Title: Glb1l3, Beta-galactosidase-1-like protein 3 in Rattus norvegicus

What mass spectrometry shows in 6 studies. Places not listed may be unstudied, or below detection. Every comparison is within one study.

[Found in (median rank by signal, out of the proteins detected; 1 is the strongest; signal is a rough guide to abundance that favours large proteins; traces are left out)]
* skeletal muscle  no. 440 of 3400 (1 study)
* testis  no. 500 of 3000 (4 studies, 260 to 870)
* muscle  no. 560 of 1400 (1 study)
* spermatids  no. 2200 of 4200 (1 study)
* spermatocytes  no. 2500 of 4300 (1 study)

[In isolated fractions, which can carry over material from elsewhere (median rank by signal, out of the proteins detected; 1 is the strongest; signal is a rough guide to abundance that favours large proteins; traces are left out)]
* spermatids, manchette  no. 36 of 1700 (1 study)

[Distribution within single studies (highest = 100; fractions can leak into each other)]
* testis 100
* skeletal muscle 100, testis 40

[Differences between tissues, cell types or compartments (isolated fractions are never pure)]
* leg muscle vs kidney [Rattus norvegicus]: quantified only in leg muscle (n=4)
* testis vs liver, both fresh frozen [Rattus norvegicus]: quantified only in testis frozen (n=4)
* testis vs kidney [Rattus norvegicus]: quantified only in testis (n=4)